Title: POPDC2 Popeye domain-containing protein 2 in Homo sapiens

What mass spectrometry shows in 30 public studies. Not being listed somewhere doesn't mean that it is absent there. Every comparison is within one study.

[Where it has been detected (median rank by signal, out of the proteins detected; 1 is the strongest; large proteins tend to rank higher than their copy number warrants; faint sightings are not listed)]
- cardiac microtissue [no. 310 of 3300 (1 study)]
- heart [no. 1000 of 4200 (3 studies, 840 to 1300)]
- iPSC-derived cardiomyocytes [no. 960 of 3300 (5 studies, 620 to 1400)]
- right atrial appendage [no. 1100 of 3900 (1 study)]
- cardiac organoids [no. 1400 of 5200 (2 studies, 860 to 1900)]
- left ventricle [no. 1500 of 5000 (5 studies, 740 to 2800)]
- interventricular septum [no. 1700 of 5400 (1 study)]
- heart left ventricle [no. 1800 of 5500 (3 studies, 1100 to 2400)]
- left ventricle myocardium [no. 1500 of 2700 (2 studies, 1300 to 1800)]
- stem cell-derived cardiomyocyte aggregates [no. 1800 of 4000 (1 study)]
- myocardium [no. 1700 of 2800 (1 study)]
- right ventricle myocardium [no. 1700 of 2600 (1 study)]
- skeletal muscle [no. 2400 of 5100 (1 study)]
- right atrium [no. 3100 of 5300 (1 study)]
- left atrium [no. 3400 of 5300 (1 study)]

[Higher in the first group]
- human iPSC-derived cardiomyocytes | day 60 vs day 5 of maturation, wild type | quantified only in WT day 60 flat (n=3)
- human iPSC-derived cardiomyocytes | day 60 vs day 5 of maturation, cTnC D65A mutant | 17x (n=3)
- human SH-SY5Y neuroblastoma cells | differentiation for 10 days vs undifferentiated, wild type | quantified only in WT differentiated 10 (n=3)

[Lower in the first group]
- human cerebral organoids derived from stem cells | day 25 vs day 0 of differentiation | 2.4x (n=4)
- human cerebral organoids derived from stem cells | day 43 vs day 0 of differentiation | 3.2x (n=4)
- human cerebral organoids derived from stem cells | day 70 vs day 0 of differentiation | 3.8x (n=4)
- human cerebral organoids derived from stem cells | day 120 vs day 0 of differentiation | 3.2x (n=4)

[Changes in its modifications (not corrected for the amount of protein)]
- K225 ubiquitylation (GlyGly on lysine) (Q9HBU9): left atrial appendage tissue of patients undergoing cardiac valve surgery | atrial fibrillation vs sinus rhythm | 1.8x higher (n=3)
- S333 phosphorylation (Q9HBU9): left ventricle myocardium of adult humans | advanced heart failure vs non-failing control | 2.7x higher (n=8)